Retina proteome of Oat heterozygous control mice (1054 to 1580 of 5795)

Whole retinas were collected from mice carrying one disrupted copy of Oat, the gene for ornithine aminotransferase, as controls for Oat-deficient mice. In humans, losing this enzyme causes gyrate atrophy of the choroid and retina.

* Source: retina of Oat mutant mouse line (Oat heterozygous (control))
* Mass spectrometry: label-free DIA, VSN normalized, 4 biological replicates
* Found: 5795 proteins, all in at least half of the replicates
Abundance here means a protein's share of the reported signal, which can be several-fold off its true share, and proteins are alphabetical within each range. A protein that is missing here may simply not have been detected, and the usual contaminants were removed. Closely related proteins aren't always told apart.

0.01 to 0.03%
* Aak1 AP2-associated protein kinase 1
* Abce1 ATP-binding cassette sub-family E member 1
* Abhd12 Lysophosphatidylserine lipase ABHD12
* Add3 Gamma-adducin
* Adnp Activity-dependent neuroprotector homeobox protein
* Adprs ADP-ribosylhydrolase ARH3
* Afdn Afadin
* Ago2 Protein argonaute-2
* Agpat3 1-acyl-sn-glycerol-3-phosphate acyltransferase gamma
* Aifm1 Apoptosis-inducing factor 1, mitochondrial
* Aip AH receptor-interacting protein
* Aipl1 Aryl-hydrocarbon-interacting protein-like 1
* Akr7a2 Aflatoxin B1 aldehyde reductase member 2
* Alad Delta-aminolevulinic acid dehydratase
* Aldh18a1 Delta-1-pyrroline-5-carboxylate synthase
* Aldh2 Aldehyde dehydrogenase, mitochondrial
* Aldh5a1 Succinate-semialdehyde dehydrogenase, mitochondrial
* Aldh6a1 Methylmalonate-semialdehyde/malonate-semialdehyde dehydrogenase [acylating], mitochondrial
* Aldh7a1 Alpha-aminoadipic semialdehyde dehydrogenase
* Aldh9a1 4-trimethylaminobutyraldehyde dehydrogenase
* Ampd2 AMP deaminase 2
* Ank3 Ankyrin-3
* Ap1g1 AP-1 complex subunit gamma-1
* Ap2s1 AP-2 complex subunit sigma
* Apmap Adipocyte plasma membrane-associated protein
* Apoo MICOS complex subunit Mic26
* Apool MICOS complex subunit Mic27
* Arf5 ADP-ribosylation factor 5
* Arfgap2 ADP-ribosylation factor GTPase-activating protein 2
* Arid1a AT-rich interactive domain-containing protein 1A
* Arl1 ADP-ribosylation factor-like protein 1
* Arl6 ADP-ribosylation factor-like protein 6
* Arvcf Splicing regulator ARVCF
* As3mt Arsenite methyltransferase
* Aspscr1 Tether containing UBX domain for GLUT4
* Asrgl1 Isoaspartyl peptidase/L-asparaginase
* Atad2b ATPase family, AAA domain-containing 2B
* Atad3a ATPase family AAA domain-containing protein 3A
* Atp2b2 Plasma membrane calcium-transporting ATPase 2
* Atxn2 Ataxin-2
* Auh Methylglutaconyl-CoA hydratase, mitochondrial
* Bax Apoptosis regulator BAX
* Baz1b Tyrosine-protein kinase BAZ1B
* Bbs1 BBSome complex member BBS1
* Bin1 Myc box-dependent-interacting protein 1
* Blvra Biliverdin reductase A
* Btf3l4 Transcription factor BTF3 homolog 4
* Bzw2 eIF5-mimic protein 1
* C2cd2l Phospholipid transfer protein C2CD2L
* Cab39 Calcium-binding protein 39
* Cacna2d2 Voltage-dependent calcium channel subunit alpha-2/delta-2
* Calb1 Calbindin
* Cars1 Cysteine--tRNA ligase, cytoplasmic
* Casz1 Zinc finger protein castor homolog 1
* Cat Catalase
* Cbx8 Chromobox protein homolog 8
* Cdh2 Cadherin-2
* Cdk5 Cyclin-dependent kinase 5
* Cdkn2aip CDKN2A-interacting protein
* Chchd3 MICOS complex subunit Mic19
* Clic1 Chloride intracellular channel protein 1
* Clic6 Chloride intracellular channel protein 6
* Clint1 Clathrin interactor 1
* Cltb Clathrin light chain B
* Cmtr1 Cap-specific mRNA (nucleoside-2'-O-)-methyltransferase 1
* Cnp 2',3'-cyclic-nucleotide 3'-phosphodiesterase
* Cope Coatomer subunit epsilon
* Coprs Coordinator of PRMT5 and differentiation stimulator
* Cops3 COP9 signalosome complex subunit 3
* Cops5 COP9 signalosome complex subunit 5
* Cops6 COP9 signalosome complex subunit 6
* Cops7b COP9 signalosome complex subunit 7b
* Cops8 COP9 signalosome complex subunit 8
* Copz1 Coatomer subunit zeta-1
* Coro1b Coronin-1B
* Cpsf1 Cleavage and polyadenylation specificity factor subunit 1
* Cpsf7 Cleavage and polyadenylation specificity factor subunit 7
* Cpt1a Carnitine O-palmitoyltransferase 1, liver isoform
* Crkl Crk-like protein
* Cryz Quinone oxidoreductase
* Csnk2a2 Casein kinase II subunit alpha'
* Cstf3 Cleavage stimulation factor subunit 3
* Ctnna2 Catenin alpha-2
* Ctnnbl1 Beta-catenin-like protein 1
* Cul4a Cullin-4A
* Cxadr Coxsackievirus and adenovirus receptor homolog
* Cyfip2 Cytoplasmic FMR1-interacting protein 2
* Cygb Cytoglobin
* Ddi2 Protein DDI1 homolog 2
* Ddx3y ATP-dependent RNA helicase DDX3Y
* Decr1 2,4-dienoyl-CoA reductase [(3E)-enoyl-CoA-producing], mitochondrial
* Dlg4 Disks large homolog 4
* Dnajb11 DnaJ homolog subfamily B member 11
* Dnajc7 DnaJ homolog subfamily C member 7
* Dnm2 Dynamin-2
* Dpm1 Dolichol-phosphate mannosyltransferase subunit 1
* Dr1 Protein Dr1
* Drap1 Dr1-associated corepressor
* Drg1 Developmentally-regulated GTP-binding protein 1
* Drg2 Developmentally-regulated GTP-binding protein 2
* Echs1 Enoyl-CoA hydratase, mitochondrial
* Eci1 Enoyl-CoA delta isomerase 1, mitochondrial
* Ecpas Proteasome adapter and scaffold protein ECM29
* Eif1 Eukaryotic translation initiation factor 1
* Eif2a Eukaryotic translation initiation factor 2A
* Eif3g Eukaryotic translation initiation factor 3 subunit G
* Eif3h Eukaryotic translation initiation factor 3 subunit H
* Eif3i Eukaryotic translation initiation factor 3 subunit I
* Eif3j1 Eukaryotic translation initiation factor 3 subunit J-A
* Eif5b Eukaryotic translation initiation factor 5B
* Elavl3 ELAV-like protein 3
* Elmod2 ELMO domain-containing protein 2
* Elp3 Elongator complex protein 3
* Emc1 ER membrane protein complex subunit 1
* Emc2 ER membrane protein complex subunit 2
* Emc8 ER membrane protein complex subunit 8
* Enoph1 Enolase-phosphatase E1
* Erp44 Endoplasmic reticulum resident protein 44
* Esrrb Steroid hormone receptor ERR2
* FAM120A Constitutive coactivator of PPAR-gamma-like protein 1
* Farp1 FERM, ARHGEF and pleckstrin domain-containing protein 1
* Fdps Farnesyl pyrophosphate synthase
* Ftl1 Ferritin light chain 1
* Fto Alpha-ketoglutarate-dependent dioxygenase FTO
* Fxr1 RNA-binding protein FXR1
* Fyco1 FYVE and coiled-coil domain-containing protein 1
* G3bp2 Ras GTPase-activating protein-binding protein 2
* Gask1a Golgi-associated kinase 1A
* Gatad2b Transcriptional repressor p66-beta
* Gdap1 Ganglioside-induced differentiation-associated protein 1
* Gdap1l1 Ganglioside-induced differentiation-associated protein 1-like 1
* Gdpd1 Lysophospholipase D GDPD1
* Gls Glutaminase kidney isoform, mitochondrial
* Gm17190 Predicted gene 17190
* Gm20521 Predicted gene 20521
* Gmfb Glia maturation factor beta
* Gna11 Guanine nucleotide-binding protein subunit alpha-11
* Gng13 Guanine nucleotide-binding protein G(I)/G(S)/G(O) subunit gamma-13
* Gpd1l Glycerol-3-phosphate dehydrogenase 1-like protein
* Gprin1 G protein-regulated inducer of neurite outgrowth 1
* Gps1 COP9 signalosome complex subunit 1
* Gpx1 Glutathione peroxidase 1
* Gsk3b Glycogen synthase kinase-3 beta
* Gtf2f1 General transcription factor IIF subunit 1
* Gtf3c4 General transcription factor 3C polypeptide 4
* Hdac2 Histone deacetylase 2
* Hdgfl3 Hepatoma-derived growth factor-related protein 3
* Hdhd2 Haloacid dehalogenase-like hydrolase domain-containing protein 2
* Hgs Hepatocyte growth factor-regulated tyrosine kinase substrate
* Hmgn5 High mobility group nucleosome-binding domain-containing protein 5
* Hnrnph3 Heterogeneous nuclear ribonucleoprotein H3
* Hsbp1 Heat shock factor-binding protein 1
* Hsd17b10 3-hydroxyacyl-CoA dehydrogenase type-2
* Hsd17b12 Very-long-chain 3-oxoacyl-CoA reductase
* Hspa1b Heat shock 70 kDa protein 1B
* Hspa2 Heat shock-related 70 kDa protein 2
* Htatsf1 17S U2 SnRNP complex component HTATSF1
* Impg2 Interphotoreceptor matrix proteoglycan 2
* Isoc1 Isochorismatase domain-containing protein 1
* Itpa Inosine triphosphate pyrophosphatase
* Ivd Isovaleryl-CoA dehydrogenase, mitochondrial
* Kctd12 BTB/POZ domain-containing protein KCTD12
* Khdrbs3 KH domain-containing, RNA-binding, signal transduction-associated protein 3
* Kiaa0513 Uncharacterized protein KIAA0513
* Kif21a Kinesin-like protein KIF21A
* Kpna2 Importin subunit alpha-1
* Kptn KICSTOR complex protein kaptin
* Lap3 Cytosol aminopeptidase
* Lbr Delta(14)-sterol reductase LBR
* Lgalsl Galectin-related protein
* Llgl2 LLGL scribble cell polarity complex component 2
* Lman1 Protein ERGIC-53
* Lonp1 Lon protease homolog, mitochondrial
* Lrba Lipopolysaccharide-responsive and beige-like anchor protein
* Lrpap1 Alpha-2-macroglobulin receptor-associated protein
* Lypla1 Acyl-protein thioesterase 1
* Lzic Protein LZIC
* Lztfl1 Leucine zipper transcription factor-like protein 1
* Macroh2a1 Core histone macro-H2A.1
* Madd MAP kinase-activating death domain protein
* Maoa Amine oxidase [flavin-containing] A
* Map1s Microtubule-associated protein 1S
* Mat2b Methionine adenosyltransferase 2 subunit beta
* Mcam Cell surface glycoprotein MUC18
* Mdn1 Midasin
* Mdp1 Magnesium-dependent phosphatase 1
* Me1 NADP-dependent malic enzyme
* Mesd LRP chaperone MESD
* Mif Macrophage migration inhibitory factor
* Mlec Malectin
* Mpi Mannose-6-phosphate isomerase
* Mpst 3-mercaptopyruvate sulfurtransferase
* Msra Mitochondrial peptide methionine sulfoxide reductase
* Msto1 Protein misato homolog 1
* Mtatp8 ATP synthase F(0) complex subunit 8
* Mtch1 Mitochondrial carrier homolog 1
* Mtch2 Mitochondrial carrier homolog 2
* Mtor Serine/threonine-protein kinase mTOR
* Myo18a Unconventional myosin-XVIIIa
* Myo1b Unconventional myosin-Ib
* Naa15 N-alpha-acetyltransferase 15, NatA auxiliary subunit
* Nacad NAC-alpha domain-containing protein 1
* Nadk2 NAD kinase 2, mitochondrial
* Nae1 NEDD8-activating enzyme E1 regulatory subunit
* Nans N-acetylneuraminate-9-phosphate synthase
* Nav1 Neuron navigator 1
* Naxd ATP-dependent (S)-NAD(P)H-hydrate dehydratase
* Naxe NAD(P)H-hydrate epimerase
* Nbea Neurobeachin
* Ncam2 Neural cell adhesion molecule 2
* Ncdn Neurochondrin
* Nceh1 Neutral cholesterol ester hydrolase 1
* Nckap1 Nck-associated protein 1
* Ncln BOS complex subunit NCLN
* Ncoa5 Nuclear receptor coactivator 5
* Ndufa8 NADH dehydrogenase [ubiquinone] 1 alpha subcomplex subunit 8
* Ndufb10 NADH dehydrogenase [ubiquinone] 1 beta subcomplex subunit 10
* Ndufs4 NADH dehydrogenase [ubiquinone] iron-sulfur protein 4, mitochondrial
* Ndufs7 NADH dehydrogenase [ubiquinone] iron-sulfur protein 7, mitochondrial
* Nedd8 Ubiquitin-like protein NEDD8
* Nefm Neurofilament medium polypeptide
* Nif3l1 NIF3-like protein 1
* Nisch Nischarin
* Nmt1 Glycylpeptide N-tetradecanoyltransferase 1
* Nol4l Nucleolar protein 4-like
* Nop58 Nucleolar protein 58
* Npl N-acetylneuraminate lyase
* Nt5dc2 5'-nucleotidase domain-containing 2
* Nt5e 5'-nucleotidase
* Nudt3 Diphosphoinositol polyphosphate phosphohydrolase 1
* Nup205 Nucleoporin 205
* Nup210 Nuclear pore membrane glycoprotein 210
* Nup35 Nucleoporin NUP35
* Nup98 Nuclear pore complex protein Nup98-Nup96
* Nxf1 Nuclear RNA export factor 1
* Oat Ornithine aminotransferase, mitochondrial
* Oga Protein O-GlcNAcase
* Oxsr1 Serine/threonine-protein kinase OSR1
* Pacs1 Phosphofurin acidic cluster sorting protein 1
* Pals2 Protein PALS2
* Pbrm1 Protein polybromo-1
* Pc Pyruvate carboxylase, mitochondrial
* Pcnp PEST proteolytic signal-containing nuclear protein
* Pcp4 Calmodulin regulator protein PCP4
* Pcyox1 Prenylcysteine oxidase 1
* Pdcd5 Programmed cell death protein 5
* Pde1b Dual specificity calcium/calmodulin-dependent 3',5'-cyclic nucleotide phosphodiesterase 1B
* Pde6d Retinal rod rhodopsin-sensitive cGMP 3',5'-cyclic phosphodiesterase subunit delta
* Pdxdc1 Pyridoxal-dependent decarboxylase domain-containing protein 1
* Pdxk Pyridoxal kinase
* Pex16 Peroxisomal membrane protein PEX16
* Pfdn6 Prefoldin subunit 6
* Pfkm ATP-dependent 6-phosphofructokinase, muscle type
* Pgm3 Phosphoacetylglucosamine mutase
* Pgp Glycerol-3-phosphate phosphatase
* Pgrmc2 Membrane-associated progesterone receptor component 2
* Phgdh D-3-phosphoglycerate dehydrogenase
* Phyhipl Phytanoyl-CoA hydroxylase-interacting protein-like
* Pi4ka Phosphatidylinositol 4-kinase alpha
* Pld3 5'-3' exonuclease PLD3
* Plxna2 Plexin-A2
* Pnn Pinin
* Pnp Purine nucleoside phosphorylase
* Poldip3 Polymerase delta-interacting protein 3
* Polr2a DNA-directed RNA polymerase II subunit RPB1
* Por NADPH--cytochrome P450 reductase
* Ppfia2 Liprin-alpha-2
* Ppm1b Protein phosphatase 1B
* Ppp1ca Serine/threonine-protein phosphatase PP1-alpha catalytic subunit
* Ppp1cb Serine/threonine-protein phosphatase PP1-beta catalytic subunit
* Ppp1cc Serine/threonine-protein phosphatase PP1-gamma catalytic subunit
* Ppp1r8 Nuclear inhibitor of protein phosphatase 1
* Ppp1r9b Neurabin-2
* Ppp2r5d Serine/threonine-protein phosphatase 2A 56 kDa regulatory subunit
* Ppp5c Serine/threonine-protein phosphatase 5
* Praf2 PRA1 family protein 2
* Prdm8 PR domain zinc finger protein 8
* Prkaca cAMP-dependent protein kinase catalytic subunit alpha
* Prkar2a cAMP-dependent protein kinase type II-alpha regulatory subunit
* Prkar2b cAMP-dependent protein kinase type II-beta regulatory subunit
* Prkra Interferon-inducible double-stranded RNA-dependent protein kinase activator A
* Prpf31 U4/U6 small nuclear ribonucleoprotein Prp31
* Prpf40a Pre-mRNA-processing factor 40 homolog A
* Psmb8 Proteasome subunit beta type-8
* Psmd9 26S proteasome non-ATPase regulatory subunit 9
* Psme3 Proteasome activator complex subunit 3
* Psph Phosphoserine phosphatase
* Ptges3 Prostaglandin E synthase 3
* Ptpn23 Tyrosine-protein phosphatase non-receptor type 23
* Pycr3 Pyrroline-5-carboxylate reductase 3
* Rab11b Ras-related protein Rab-11B
* Rab18 Ras-related protein Rab-18
* Rab1a Ras-related protein Rab-1A
* Rab3b Ras-related protein Rab-3B
* Rab43 Ras-related protein Rab-43
* Rab4b Ras-related protein Rab-4B
* Rad21 Double-strand-break repair protein rad21 homolog
* Raly RNA-binding protein Raly
* Rangap1 Ran GTPase-activating protein 1
* Rbbp9 Serine hydrolase RBBP9
* Rhot2 Mitochondrial Rho GTPase 2
* Rida 2-iminobutanoate/2-iminopropanoate deaminase
* RO60 RNA-binding protein Ro60
* Rpl21 Large ribosomal subunit protein eL21
* Rpl23 Large ribosomal subunit protein uL14
* Rpl30 Large ribosomal subunit protein eL30
* Rpl32 Large ribosomal subunit protein eL32
* Rpl36 Large ribosomal subunit protein eL36
* Rpl38 Large ribosomal subunit protein eL38
* Rps12 Small ribosomal subunit protein eS12
* Rps17 Small ribosomal subunit protein eS17
* Rps27 Small ribosomal subunit protein eS27
* Rps5 Small ribosomal subunit protein uS7
* Rps6ka5 Ribosomal protein S6 kinase alpha-5
* Rrbp1 Ribosome-binding protein 1
* Sacm1l Phosphatidylinositol-3-phosphatase SAC1
* Safb Scaffold attachment factor B1
* Sart1 U4/U6.U5 tri-snRNP-associated protein 1
* Scamp1 Secretory carrier-associated membrane protein 1
* Scamp5 Secretory carrier-associated membrane protein 5
* Scp2 Sterol carrier protein 2
* Sec11a Signal peptidase complex catalytic subunit SEC11A
* Sec61b Protein transport protein Sec61 subunit beta
* Sephs1 Selenide, water dikinase 1
* Septin11 Septin-11
* Septin2 Septin-2
* Septin3 Neuronal-specific septin-3
* Septin4 Septin-4
* Serbp1 SERPINE1 mRNA-binding protein 1
* Sfxn1 Sideroflexin-1
* Sh3bgrl Adapter Sh3bgrl
* Sh3gl2 Endophilin-A1
* Sin3a Paired amphipathic helix protein Sin3a
* Slc1a2 Excitatory amino acid transporter 2
* Slc25a22 Mitochondrial glutamate carrier 1
* Slc44a2 Choline transporter-like protein 2
* Slc6a6 Sodium- and chloride-dependent taurine transporter
* Slc6a9 Sodium- and chloride-dependent glycine transporter 1
* Smg5 Nonsense-mediated mRNA decay factor SMG5
* Smim40 Small integral membrane protein 40
* Smu1 WD40 repeat-containing protein SMU1
* Snap47 Synaptosomal-associated protein 47
* Snrpe Small nuclear ribonucleoprotein E
* Snrpg Small nuclear ribonucleoprotein G
* Snu13 NHP2-like protein 1
* Snw1 SNW domain-containing protein 1
* Snx1 Sorting nexin-1
* Snx12 Sorting nexin-12
* Son Protein SON
* Sorcs2 VPS10 domain-containing receptor SorCS2
* Spag7 Sperm-associated antigen 7
* Srp72 Signal recognition particle subunit SRP72
* Srsf10 Serine/arginine-rich splicing factor 10
* Srsf6 Serine/arginine-rich splicing factor 6
* Ssr4 Translocon-associated protein subunit delta
* Stub1 E3 ubiquitin-protein ligase CHIP
* Stx12 Syntaxin-12
* Stx7 Syntaxin-7
* Sugp2 SURP and G-patch domain-containing protein 2
* Surf4 Surfeit locus protein 4
* Tapt1 Transmembrane anterior posterior transformation protein 1
* Tbcb Tubulin-folding cofactor B
* Tecr Very-long-chain enoyl-CoA reductase
* Terf2ip Telomeric repeat-binding factor 2-interacting protein 1
* Tfg TFG protein
* Tfip11 Tuftelin-interacting protein 11
* Tfrc Transferrin receptor protein 1
* Thoc2 THO complex subunit 2
* Thumpd1 THUMP domain-containing protein 1
* Thy1 Thy-1 membrane glycoprotein
* Tial1 Nucleolysin TIAR
* Tjp1 Tight junction protein 1
* Tjp2 Tight junction protein 2
* Tln1 Talin-1
* Tma7 Translation machinery-associated protein 7
* Tmed9 Transmembrane emp24 domain-containing protein 9
* Tmx3 Protein disulfide-isomerase TMX3
* Tmx4 Thioredoxin-related transmembrane protein 4
* Tnpo1 Transportin-1
* Tnr Tenascin-R
* Tom1l2 TOM1-like protein 2
* Tomm22 Mitochondrial import receptor subunit TOM22 homolog
* Tomm40 Mitochondrial import receptor subunit TOM40 homolog
* Tomm70 Mitochondrial import receptor subunit TOM70
* Tp53bp1 TP53-binding protein 1
* Tpm1 Tropomyosin alpha-1 chain
* Trappc3 Trafficking protein particle complex subunit 3
* Trip12 E3 ubiquitin-protein ligase TRIP12
* Tuba8 Tubulin alpha-8 chain
* Tubb6 Tubulin beta-6 chain
* Tubgcp4 Gamma-tubulin complex component 4
* Txndc12 Thioredoxin domain-containing protein 12
* Txndc5 Thioredoxin domain-containing protein 5
* Ubap2l Ubiquitin-associated protein 2-like
* Ube2d3 Ubiquitin-conjugating enzyme E2 D3
* Ublcp1 Ubiquitin-like domain-containing CTD phosphatase 1
* Uchl5 Ubiquitin carboxyl-terminal hydrolase isozyme L5
* Ufd1 Ubiquitin recognition factor in ER-associated degradation protein 1
* Usp10 Ubiquitin carboxyl-terminal hydrolase 10
* Usp47 Ubiquitin carboxyl-terminal hydrolase 47
* Vapa Vesicle-associated membrane protein-associated protein A
* Vapb Vesicle-associated membrane protein-associated protein B
* Vat1 Synaptic vesicle membrane protein VAT-1 homolog
* Vbp1 Prefoldin subunit 3
* Vps25 Vacuolar protein-sorting-associated protein 25
* Vps26a Vacuolar protein sorting-associated protein 26A
* Vsx2 Visual system homeobox 2
* Wdr6 tRNA (34-2'-O)-methyltransferase regulator WDR6
* Wdr7 WD repeat-containing protein 7
* Wdr77 Methylosome protein WDR77
* Xpnpep1 Xaa-Pro aminopeptidase 1
* Xpo7 Exportin-7
* Ykt6 Synaptobrevin homolog YKT6
* Ylpm1 YLP motif-containing protein 1
* Zfp334 Zinc finger protein 334
* Zfr Zinc finger RNA-binding protein
* Znf207 BUB3-interacting and GLEBS motif-containing protein ZNF207
* Znf326 DBIRD complex subunit ZNF326
* Znf638 Zinc finger protein 638

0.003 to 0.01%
* Abcf1 ATP-binding cassette sub-family F member 1
* Abhd14b Putative protein-lysine deacylase ABHD14B
* Actn1 Alpha-actinin-1
* Ago1 Protein argonaute-1
* Aimp1 Aminoacyl tRNA synthase complex-interacting multifunctional protein 1
* Akr1e2 1,5-anhydro-D-fructose reductase
* Arf6 ADP-ribosylation factor 6
* Arl6ip5 PRA1 family protein 3
* Arpc3 Actin-related protein 2/3 complex subunit 3
* Arpc5l Actin-related protein 2/3 complex subunit 5-like protein
* Arrb1 Beta-arrestin-1
* Cfdp1 Craniofacial development protein 1
* Chchd2 Coiled-coil-helix-coiled-coil-helix domain-containing protein 2
* Cherp Calcium homeostasis endoplasmic reticulum protein
* Clptm1 Putative lipid scramblase CLPTM1
* Coasy Bifunctional coenzyme A synthase
* Cox6c Cytochrome c oxidase subunit 6C
* Csnk1a1 Casein kinase I isoform alpha
* Cyb5a Cytochrome b5
* Dctn3 Dynactin subunit 3
* Dnaja1 DnaJ homolog subfamily A member 1
* Dnaja2 DnaJ homolog subfamily A member 2
* Dnajb1 DnaJ homolog subfamily B member 1
* Dnajc13 DnaJ heat shock protein family (Hsp40) member C13
* Dynll2 Dynein light chain 2, cytoplasmic
* Ehd1 EH domain-containing protein 1
* Eif3k Eukaryotic translation initiation factor 3 subunit K
* Eif4e Eukaryotic translation initiation factor 4E
* Eif6 Eukaryotic translation initiation factor 6
* Eml1 Echinoderm microtubule-associated protein-like 1
* Eml3 Echinoderm microtubule-associated protein-like 3
* Engase Cytosolic endo-beta-N-acetylglucosaminidase
* Exoc7 Exocyst complex component 7
* Faf1 FAS-associated factor 1
* Fbxo22 F-box only protein 22
* Fip1l1 Pre-mRNA 3'-end-processing factor FIP1
* Fis1 Mitochondrial fission 1 protein
* Frg1 Protein FRG1
* Gart Trifunctional purine biosynthetic protein adenosine-3
* Gatd3 Glutamine amidotransferase-like class 1 domain-containing protein 3, mitochondrial
* Gnb5 Guanine nucleotide-binding protein subunit beta-5
* Gpsm1 G-protein-signaling modulator 1
* H2bc26 Histone H2B type 3-B
* Hagh Hydroxyacylglutathione hydrolase, mitochondrial
* Hpcal1 Hippocalcin-like protein 1
* Hsdl1 Inactive hydroxysteroid dehydrogenase-like protein 1
* Iars2 Isoleucine--tRNA ligase, mitochondrial
* Impg1 Interphotoreceptor matrix proteoglycan 1
* Inpp1 Inositol polyphosphate 1-phosphatase
* Itgb1 Integrin beta-1
* Kif1a Kinesin-like protein KIF1A
* Lig3 DNA ligase 3
* Mark3 MAP/microtubule affinity-regulating kinase 3
* Metap2 Methionine aminopeptidase 2
* Mia3 Transport and Golgi organization protein 1 homolog
* Mogs Mannosyl-oligosaccharide glucosidase
* Ndufs8 NADH dehydrogenase [ubiquinone] iron-sulfur protein 8, mitochondrial
* Necap1 Adaptin ear-binding coat-associated protein 1
* Nedd4l E3 ubiquitin-protein ligase NEDD4-like
* Nelfb Negative elongation factor B
* Nipsnap1 Protein NipSnap homolog 1
* Nrcam Neuronal cell adhesion molecule
* Nrxn3 Neurexin-3
* Nsun2 RNA cytosine C(5)-methyltransferase NSUN2
* Nt5c 5'(3')-deoxyribonucleotidase, cytosolic type
* Nup107 Nuclear pore complex protein Nup107
* Nup133 Nuclear pore complex protein Nup133
* Pdcd6 Programmed cell death protein 6
* Pds5a Sister chromatid cohesion protein PDS5 homolog A
* Pex5l PEX5-related protein
* Pip4k2b Phosphatidylinositol 5-phosphate 4-kinase type-2 beta
* Pnkp Bifunctional polynucleotide phosphatase/kinase
* Ppih Peptidyl-prolyl cis-trans isomerase H
* Ppp2r5e Serine/threonine-protein phosphatase 2A 56 kDa regulatory subunit epsilon isoform
* Ppp6r3 Serine/threonine-protein phosphatase 6 regulatory subunit 3
* Prkacb cAMP-dependent protein kinase catalytic subunit beta
* Psmf1 Proteasome inhibitor PI31 subunit
* Rab10 Ras-related protein Rab-10
* Rala Ras-related protein Ral-A
* Rcn2 Reticulocalbin-2
* Rdh13 Retinol dehydrogenase 13
* Rpl34 Large ribosomal subunit protein eL34
* Sec24b Sec24-related gene family, member B (S. cerevisiae)
* Sf3b5 Splicing factor 3B subunit 5
* Sh3bgrl3 SH3 domain-binding glutamic acid-rich-like protein 3
* Slc27a1 Long-chain fatty acid transport protein 1
* Slc38a3 Sodium-coupled neutral amino acid transporter 3
* Smarcb1 SWI/SNF-related matrix-associated actin-dependent regulator of chromatin subfamily B member 1
* Smurf1 E3 ubiquitin-protein ligase SMURF1
* Snrnp40 U5 small nuclear ribonucleoprotein 40 kDa protein
* Spcs2 Signal peptidase complex subunit 2
* Srgap3 SLIT-ROBO Rho GTPase-activating protein 3
* Ssr1 Translocon-associated protein subunit alpha
* Strbp Spermatid perinuclear RNA-binding protein
* Stt3a Dolichyl-diphosphooligosaccharide--protein glycosyltransferase subunit STT3A
* Sugt1 Protein SGT1 homolog
* Supt6h Transcription elongation factor SPT6
* Syne1 Nesprin-1
* Thoc1 THO complex subunit 1
* Thyn1 Thymocyte nuclear protein 1
* Timm50 Mitochondrial import inner membrane translocase subunit TIM50
* Tkfc Triokinase/FMN cyclase
* Tra2a Transformer-2 protein homolog alpha
* Txndc17 Thioredoxin domain-containing protein 17
* Ubfd1 Ubiquitin domain-containing protein UBFD1
* Ubxn7 UBX domain-containing protein 7
* Umps Uridine 5'-monophosphate synthase
* Wbp11 WW domain-binding protein 11